Oryza sativa HXK3 – Hexokinase-3

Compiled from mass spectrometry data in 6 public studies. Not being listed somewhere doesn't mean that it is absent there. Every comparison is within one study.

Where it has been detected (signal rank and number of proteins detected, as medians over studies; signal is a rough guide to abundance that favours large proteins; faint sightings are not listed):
- leaf (Oryza sativa with Magnaporthe oryzae)  #800 of 2300 (1 study)
- seed  #2100 of 6000 (1 study)
- leaf  #2800 of 6200 (5 studies, 880 to 4700)

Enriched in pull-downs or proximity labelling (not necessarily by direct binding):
- pull-down from GPX1-overexpressing line vs wild type — pull-downs from native extracts of 2-week-old rice seedlings — 4.4-fold (n=3)

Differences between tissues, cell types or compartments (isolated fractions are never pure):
- seed vs leaf — Oryza sativa — 2.7-fold higher (n=3)